plsX – Phosphate acyltransferase in Bordetella pertussis

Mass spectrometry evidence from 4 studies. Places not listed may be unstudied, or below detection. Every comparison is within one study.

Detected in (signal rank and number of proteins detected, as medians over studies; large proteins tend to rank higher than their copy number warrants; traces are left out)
cultured cells; rank 580 of 1500 (3 studies, 560 to 1200)

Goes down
hfq deletion vs wild type, both in iron-replete medium — Bordetella pertussis Tohama I cultured in Steiner-Scholte medium — 1.7× (n=4)
hfq deletion vs wild type, both in iron-depleted medium — Bordetella pertussis Tohama I cultured in Steiner-Scholte medium — 4.4× (n=4)
iron-depleted vs iron-replete medium, hfq mutant — Bordetella pertussis Tohama I cultured in Steiner-Scholte medium — 3× (n=4)